**Proteome of human HSC-6 oral squamous carcinoma cells from pooled trypsin, GluC and AspN digests (rows 1–231 of 3236)**

Whole-cell lysate of the human oral squamous cell carcinoma line HSC-6 was split and digested separately with trypsin, GluC and AspN, and the three peptide pools were combined into a single sample for data-independent acquisition with beam-type (HCD) fragmentation. Trypsin cuts after lysine and arginine, GluC after glutamate and AspN before aspartate, so pooling the digests yields overlapping peptides that extend sequence coverage of each protein.

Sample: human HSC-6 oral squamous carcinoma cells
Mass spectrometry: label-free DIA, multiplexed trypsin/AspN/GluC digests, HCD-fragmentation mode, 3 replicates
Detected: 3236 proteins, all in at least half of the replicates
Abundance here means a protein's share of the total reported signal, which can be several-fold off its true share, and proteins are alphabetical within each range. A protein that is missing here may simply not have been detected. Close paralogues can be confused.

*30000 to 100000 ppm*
{"gene": "H2BC4", "protein name": "Histone H2B type 1-C/E/F/G/I"}
{"gene": "H4C1", "protein name": "Histone H4"}

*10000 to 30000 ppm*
{"symbol": "ACTB", "description": "Actin, cytoplasmic 1"}
{"symbol": "GAPDH", "description": "Glyceraldehyde-3-phosphate dehydrogenase"}
{"symbol": "H2AC20", "description": "Histone H2A type 2-C"}
{"symbol": "H3C15", "description": "Histone H3.2"}
{"symbol": "KRT18", "description": "Keratin, type I cytoskeletal 18"}
{"symbol": "KRT75", "description": "Keratin, type II cytoskeletal 75"}
{"symbol": "KRT8", "description": "Keratin, type II cytoskeletal 8"}
{"symbol": "NPM1", "description": "Nucleophosmin"}
{"symbol": "YWHAB", "description": "14-3-3 protein beta/alpha"}

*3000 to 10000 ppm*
{"gene name": "ANXA2", "description": "Annexin A2"}
{"gene name": "EEF1A1", "description": "Elongation factor 1-alpha 1"}
{"gene name": "ENO1", "description": "Alpha-enolase"}
{"gene name": "H1-4", "description": "Histone H1.4"}
{"gene name": "H1-5", "description": "Histone H1.5"}
{"gene name": "H2AC12", "description": "Histone H2A type 1-H"}
{"gene name": "H2BC11", "description": "Histone H2B type 1-J"}
{"gene name": "H2BC26", "description": "Histone H2B type 3-B"}
{"gene name": "HNRNPA1", "description": "Heterogeneous nuclear ribonucleoprotein A1"}
{"gene name": "HNRNPA2B1", "description": "Heterogeneous nuclear ribonucleoproteins A2/B1"}
{"gene name": "HNRNPC", "description": "Heterogeneous nuclear ribonucleoproteins C1/C2"}
{"gene name": "HNRNPU", "description": "Heterogeneous nuclear ribonucleoprotein U"}
{"gene name": "HSP90AB1", "description": "Heat shock protein HSP 90-beta"}
{"gene name": "HSPA1A/HSPA1B", "description": "Heat shock 70 kDa protein 1A"}
{"gene name": "HSPA9", "description": "Stress-70 protein, mitochondrial"}
{"gene name": "HSPD1", "description": "60 kDa heat shock protein, mitochondrial"}
{"gene name": "HSPE1", "description": "10 kDa heat shock protein, mitochondrial"}
{"gene name": "KRT14", "description": "Keratin, type I cytoskeletal 14"}
{"gene name": "KRT5", "description": "Keratin, type II cytoskeletal 5"}
{"gene name": "KRT6A", "description": "Keratin, type II cytoskeletal 6A"}
{"gene name": "KRT7", "description": "Keratin, type II cytoskeletal 7"}
{"gene name": "LMNA", "description": "Prelamin-A/C"}
{"gene name": "LMNB1", "description": "Lamin-B1"}
{"gene name": "MIF", "description": "Macrophage migration inhibitory factor"}
{"gene name": "SLC25A6", "description": "ADP/ATP translocase 3"}
{"gene name": "TUBA1B", "description": "Tubulin alpha-1B chain"}

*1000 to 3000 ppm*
{"symbol": "ACTN1", "name": "Alpha-actinin-1"}
{"symbol": "AHNAK", "name": "Neuroblast differentiation-associated protein AHNAK"}
{"symbol": "ALDOA", "name": "Fructose-bisphosphate aldolase A"}
{"symbol": "ATP5F1A", "name": "ATP synthase F(1) complex subunit alpha, mitochondrial"}
{"symbol": "ATP5F1B", "name": "ATP synthase F(1) complex subunit beta, mitochondrial"}
{"symbol": "BANF1", "name": "Barrier-to-autointegration factor"}
{"symbol": "C1QBP", "name": "Complement component 1 Q subcomponent-binding protein, mitochondrial"}
{"symbol": "CALM1/CALM2/CALM3", "name": "Calmodulin-1"}
{"symbol": "CALML3", "name": "Calmodulin-like protein 3"}
{"symbol": "CALR", "name": "Calreticulin"}
{"symbol": "CD44", "name": "CD44 antigen"}
{"symbol": "CFL1", "name": "Cofilin-1"}
{"symbol": "CS", "name": "Citrate synthase, mitochondrial"}
{"symbol": "CTSD", "name": "Cathepsin D"}
{"symbol": "DDX39A", "name": "ATP-dependent RNA helicase DDX39A"}
{"symbol": "DDX3X", "name": "ATP-dependent RNA helicase DDX3X"}
{"symbol": "DDX5", "name": "Probable ATP-dependent RNA helicase DDX5"}
{"symbol": "DHX9", "name": "ATP-dependent RNA helicase A"}
{"symbol": "EEF1D", "name": "Elongation factor 1-delta"}
{"symbol": "EEF1G", "name": "Elongation factor 1-gamma"}
{"symbol": "EIF4A1", "name": "Eukaryotic initiation factor 4A-I"}
{"symbol": "ERH", "name": "Enhancer of rudimentary homolog"}
{"symbol": "FLNA", "name": "Filamin-A"}
{"symbol": "GANAB", "name": "Neutral alpha-glucosidase AB"}
{"symbol": "GSTP1", "name": "Glutathione S-transferase P"}
{"symbol": "H1-2", "name": "Histone H1.2"}
{"symbol": "H2AC21", "name": "Histone H2A type 2-B"}
{"symbol": "H2AC4/H2AC25", "name": "Histone H2A type 1-B/E"}
{"symbol": "HMGA1", "name": "High mobility group protein HMG-I/HMG-Y"}
{"symbol": "HNRNPA3", "name": "Heterogeneous nuclear ribonucleoprotein A3"}
{"symbol": "HNRNPAB", "name": "Heterogeneous nuclear ribonucleoprotein A/B"}
{"symbol": "HNRNPD", "name": "Heterogeneous nuclear ribonucleoprotein D0"}
{"symbol": "HNRNPDL", "name": "Heterogeneous nuclear ribonucleoprotein D-like"}
{"symbol": "HNRNPH1", "name": "Heterogeneous nuclear ribonucleoprotein H"}
{"symbol": "HNRNPK", "name": "Heterogeneous nuclear ribonucleoprotein K"}
{"symbol": "HNRNPM", "name": "Heterogeneous nuclear ribonucleoprotein M"}
{"symbol": "HNRNPR", "name": "Heterogeneous nuclear ribonucleoprotein R"}
{"symbol": "HSP90AA1", "name": "Heat shock protein HSP 90-alpha"}
{"symbol": "HSP90B1", "name": "Endoplasmin"}
{"symbol": "HSPA2", "name": "Heat shock-related 70 kDa protein 2"}
{"symbol": "HSPA5", "name": "Endoplasmic reticulum chaperone BiP"}
{"symbol": "HSPA8", "name": "Heat shock cognate 71 kDa protein"}
{"symbol": "KRT1", "name": "Keratin, type II cytoskeletal 1"}
{"symbol": "KRT16", "name": "Keratin, type I cytoskeletal 16"}
{"symbol": "LDHA", "name": "L-lactate dehydrogenase A chain"}
{"symbol": "LRRC59", "name": "Leucine-rich repeat-containing protein 59"}
{"symbol": "MDH2", "name": "Malate dehydrogenase, mitochondrial"}
{"symbol": "NCL", "name": "Nucleolin"}
{"symbol": "NONO", "name": "Non-POU domain-containing octamer-binding protein"}
{"symbol": "P4HB", "name": "Protein disulfide-isomerase"}
{"symbol": "PDIA3", "name": "Protein disulfide-isomerase A3"}
{"symbol": "PDIA6", "name": "Protein disulfide-isomerase A6"}
{"symbol": "PFN1", "name": "Profilin-1"}
{"symbol": "PHB1", "name": "Prohibitin 1"}
{"symbol": "PHB2", "name": "Prohibitin-2"}
{"symbol": "PKM", "name": "Pyruvate kinase PKM"}
{"symbol": "PLEC", "name": "Plectin"}
{"symbol": "PPIA", "name": "Peptidyl-prolyl cis-trans isomerase A"}
{"symbol": "PPIB", "name": "Peptidyl-prolyl cis-trans isomerase B"}
{"symbol": "PRDX1", "name": "Peroxiredoxin-1"}
{"symbol": "PRDX3", "name": "Thioredoxin-dependent peroxide reductase, mitochondrial"}
{"symbol": "PTBP1", "name": "Polypyrimidine tract-binding protein 1"}
{"symbol": "RAB1B", "name": "Ras-related protein Rab-1B"}
{"symbol": "RACK1", "name": "Small ribosomal subunit protein RACK1"}
{"symbol": "RAN", "name": "GTP-binding nuclear protein Ran"}
{"symbol": "RBBP4", "name": "Histone-binding protein RBBP4"}
{"symbol": "RBMX", "name": "RNA-binding motif protein, X chromosome"}
{"symbol": "RPL11", "name": "Large ribosomal subunit protein uL5"}
{"symbol": "RPL13", "name": "Large ribosomal subunit protein eL13"}
{"symbol": "RPL18", "name": "Large ribosomal subunit protein eL18"}
{"symbol": "RPL18A", "name": "Large ribosomal subunit protein eL20"}
{"symbol": "RPL22", "name": "Large ribosomal subunit protein eL22"}
{"symbol": "RPL27", "name": "Large ribosomal subunit protein eL27"}
{"symbol": "RPL28", "name": "Large ribosomal subunit protein eL28"}
{"symbol": "RPL4", "name": "Large ribosomal subunit protein uL4"}
{"symbol": "RPL7", "name": "Large ribosomal subunit protein uL30"}
{"symbol": "RPLP1", "name": "Large ribosomal subunit protein P1"}
{"symbol": "RPLP2", "name": "Large ribosomal subunit protein P2"}
{"symbol": "RPS16", "name": "Small ribosomal subunit protein uS9"}
{"symbol": "RPS18", "name": "Small ribosomal subunit protein uS13"}
{"symbol": "RPS21", "name": "Small ribosomal subunit protein eS21"}
{"symbol": "RPS27A", "name": "Ubiquitin-ribosomal protein eS31 fusion protein"}
{"symbol": "RPS28", "name": "Small ribosomal subunit protein eS28"}
{"symbol": "RPS5", "name": "Small ribosomal subunit protein uS7"}
{"symbol": "RPS7", "name": "Small ribosomal subunit protein eS7"}
{"symbol": "RPSA", "name": "Small ribosomal subunit protein uS2"}
{"symbol": "S100A10", "name": "Protein S100-A10"}
{"symbol": "SHMT2", "name": "Serine hydroxymethyltransferase, mitochondrial"}
{"symbol": "SLC25A3", "name": "Solute carrier family 25 member 3"}
{"symbol": "SLC25A5", "name": "ADP/ATP translocase 2"}
{"symbol": "SLC3A2", "name": "Amino acid transporter heavy chain SLC3A2"}
{"symbol": "SNRNP70", "name": "U1 small nuclear ribonucleoprotein 70 kDa"}
{"symbol": "SNRPB/SNRPN", "name": "Small nuclear ribonucleoprotein-associated proteins B and B'"}
{"symbol": "SNRPD2", "name": "Small nuclear ribonucleoprotein Sm D2"}
{"symbol": "SNRPD3", "name": "Small nuclear ribonucleoprotein Sm D3"}
{"symbol": "SNRPE", "name": "Small nuclear ribonucleoprotein E"}
{"symbol": "SRSF1", "name": "Serine/arginine-rich splicing factor 1"}
{"symbol": "SRSF3", "name": "Serine/arginine-rich splicing factor 3"}
{"symbol": "SRSF6", "name": "Serine/arginine-rich splicing factor 6"}
{"symbol": "SRSF7", "name": "Serine/arginine-rich splicing factor 7"}
{"symbol": "TAF15", "name": "TATA-binding protein-associated factor 2N"}
{"symbol": "TPI1", "name": "Triosephosphate isomerase"}
{"symbol": "TPM4", "name": "Tropomyosin alpha-4 chain"}
{"symbol": "TRIM28", "name": "Transcription intermediary factor 1-beta"}
{"symbol": "TUBA1A", "name": "Tubulin alpha-1A chain"}
{"symbol": "TUBB4B", "name": "Tubulin beta-4B chain"}
{"symbol": "TUBB6", "name": "Tubulin beta-6 chain"}
{"symbol": "TUBB8", "name": "Tubulin beta-8 chain"}
{"symbol": "TUFM", "name": "Elongation factor Tu, mitochondrial"}
{"symbol": "VDAC1", "name": "Non-selective voltage-gated ion channel VDAC1"}

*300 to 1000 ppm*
{"gene name": "ACTG1", "name": "Actin, cytoplasmic 2"}
{"gene name": "ANXA1", "name": "Annexin A1"}
{"gene name": "ATP1A1", "name": "Sodium/potassium-transporting ATPase subunit alpha-1"}
{"gene name": "ATP5MF", "name": "ATP synthase F(0) complex subunit f, mitochondrial"}
{"gene name": "BSG", "name": "Basigin"}
{"gene name": "CANX", "name": "Calnexin"}
{"gene name": "CAV1", "name": "Caveolin-1"}
{"gene name": "CAVIN1", "name": "Caveolae-associated protein 1"}
{"gene name": "CCT5", "name": "T-complex protein 1 subunit epsilon"}
{"gene name": "COX5A", "name": "Cytochrome c oxidase subunit 5A, mitochondrial"}
{"gene name": "DDOST", "name": "Dolichyl-diphosphooligosaccharide--protein glycosyltransferase 48 kDa subunit"}
{"gene name": "DDX21", "name": "Nucleolar RNA helicase 2"}
{"gene name": "DEK", "name": "Protein DEK"}
{"gene name": "ECHS1", "name": "Enoyl-CoA hydratase, mitochondrial"}
{"gene name": "ENO2", "name": "Gamma-enolase"}
{"gene name": "ERP29", "name": "Endoplasmic reticulum resident protein 29"}
{"gene name": "F11R", "name": "Junctional adhesion molecule A"}
{"gene name": "FH", "name": "Fumarate hydratase, mitochondrial"}
{"gene name": "FLNB", "name": "Filamin-B"}
{"gene name": "FUS", "name": "RNA-binding protein FUS"}
{"gene name": "GOT2", "name": "Aspartate aminotransferase, mitochondrial"}
{"gene name": "H2AX", "name": "Histone H2AX"}
{"gene name": "H3-3A", "name": "Histone H3.3"}
{"gene name": "HMGB1", "name": "High mobility group protein B1"}
{"gene name": "HNRNPF", "name": "Heterogeneous nuclear ribonucleoprotein F"}
{"gene name": "HNRNPH2", "name": "Heterogeneous nuclear ribonucleoprotein H2"}
{"gene name": "HNRNPL", "name": "Heterogeneous nuclear ribonucleoprotein L"}
{"gene name": "IGF2BP1", "name": "Insulin-like growth factor 2 mRNA-binding protein 1"}
{"gene name": "ILF3", "name": "Interleukin enhancer-binding factor 3"}
{"gene name": "ITGB4", "name": "Integrin beta-4"}
{"gene name": "KRT13", "name": "Keratin, type I cytoskeletal 13"}
{"gene name": "KRT17", "name": "Keratin, type I cytoskeletal 17"}
{"gene name": "MACROH2A1", "name": "Core histone macro-H2A.1"}
{"gene name": "MAGOHB", "name": "Protein mago nashi homolog 2"}
{"gene name": "MATR3", "name": "Matrin-3"}
{"gene name": "MYL6", "name": "Myosin light polypeptide 6"}
{"gene name": "NME2", "name": "Nucleoside diphosphate kinase B"}
{"gene name": "OAT", "name": "Ornithine aminotransferase, mitochondrial"}
{"gene name": "PCBP1", "name": "Poly(rC)-binding protein 1"}
{"gene name": "PCBP2", "name": "Poly(rC)-binding protein 2"}
{"gene name": "PRKCSH", "name": "Glucosidase 2 subunit beta"}
{"gene name": "PRKDC", "name": "DNA-dependent protein kinase catalytic subunit"}
{"gene name": "RAB7A", "name": "Ras-related protein Rab-7a"}
{"gene name": "RALY", "name": "RNA-binding protein Raly"}
{"gene name": "RCC2", "name": "Protein RCC2"}
{"gene name": "RPL10", "name": "Large ribosomal subunit protein uL16"}
{"gene name": "RPL14", "name": "Large ribosomal subunit protein eL14"}
{"gene name": "RPL23", "name": "Large ribosomal subunit protein uL14"}
{"gene name": "RPL26", "name": "Large ribosomal subunit protein uL24"}
{"gene name": "RPL30", "name": "Large ribosomal subunit protein eL30"}
{"gene name": "RPL31", "name": "Large ribosomal subunit protein eL31"}
{"gene name": "RPL34", "name": "Large ribosomal subunit protein eL34"}
{"gene name": "RPL6", "name": "Large ribosomal subunit protein eL6"}
{"gene name": "RPLP0", "name": "Large ribosomal subunit protein uL10"}
{"gene name": "RPS13", "name": "Small ribosomal subunit protein uS15"}
{"gene name": "RPS14", "name": "Small ribosomal subunit protein uS11"}
{"gene name": "RPS2", "name": "Small ribosomal subunit protein uS5"}
{"gene name": "RPS23", "name": "Small ribosomal subunit protein uS12"}
{"gene name": "RPS25", "name": "Small ribosomal subunit protein eS25"}
{"gene name": "RPS3", "name": "Small ribosomal subunit protein uS3"}
{"gene name": "RPS3A", "name": "Small ribosomal subunit protein eS1"}
{"gene name": "RPS4X", "name": "Small ribosomal subunit protein eS4, X isoform"}
{"gene name": "RPS6", "name": "Small ribosomal subunit protein eS6"}
{"gene name": "RPS8", "name": "Small ribosomal subunit protein eS8"}
{"gene name": "RPS9", "name": "Small ribosomal subunit protein uS4"}
{"gene name": "RTN4", "name": "Reticulon-4"}
{"gene name": "S100A11", "name": "Protein S100-A11"}
{"gene name": "SFPQ", "name": "Splicing factor, proline- and glutamine-rich"}
{"gene name": "SLC7A5", "name": "Large neutral amino acids transporter small subunit 1"}
{"gene name": "SNU13", "name": "NHP2-like protein 1"}
{"gene name": "SYNCRIP", "name": "Heterogeneous nuclear ribonucleoprotein Q"}
{"gene name": "TAGLN2", "name": "Transgelin-2"}
{"gene name": "TFRC", "name": "Transferrin receptor protein 1"}
{"gene name": "TMPO", "name": "Lamina-associated polypeptide 2, isoform alpha"}
{"gene name": "TOP1", "name": "DNA topoisomerase 1"}
{"gene name": "UQCRC1", "name": "Cytochrome b-c1 complex subunit 1, mitochondrial"}
{"gene name": "UQCRH", "name": "Cytochrome b-c1 complex subunit 6, mitochondrial"}
{"gene name": "VAPA", "name": "Vesicle-associated membrane protein-associated protein A"}
{"gene name": "VCP", "name": "Transitional endoplasmic reticulum ATPase"}
{"gene name": "VDAC2", "name": "Non-selective voltage-gated ion channel VDAC2"}
{"gene name": "XRCC5", "name": "X-ray repair cross-complementing protein 5"}
{"gene name": "XRCC6", "name": "X-ray repair cross-complementing protein 6"}
{"gene name": "YWHAE", "name": "14-3-3 protein epsilon"}
{"gene name": "YWHAZ", "name": "14-3-3 protein zeta/delta"}

Histones, actin and GAPDH sit at the top alongside the simple-epithelial keratin pair KRT8 and KRT18 and keratin 7. Because each protein's signal combines peptides from three different proteases, its rank also depends on how well it is cut by each enzyme.